Sus scrofa LYRM4 – LYR motif containing 4

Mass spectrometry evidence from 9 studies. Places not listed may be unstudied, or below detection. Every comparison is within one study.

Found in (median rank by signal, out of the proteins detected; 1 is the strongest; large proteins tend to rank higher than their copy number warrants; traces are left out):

sperm	rank 600 of 1300 (1 study)
heart left ventricle	rank 1200 of 3500 (1 study)
sperm	rank 1100 of 1700 (1 study)
heart	rank 1600 of 2400 (1 study)
pancreatic ductal organoids	rank 3100 of 8300 (1 study)
cerebral cortex	rank 2500 of 4600 (1 study)
caudate nucleus	rank 2900 of 5100 (1 study)
pancreas	rank 3700 of 6500 (2 studies, 3500 to 3900)
liver	rank 3900 of 5600 (1 study)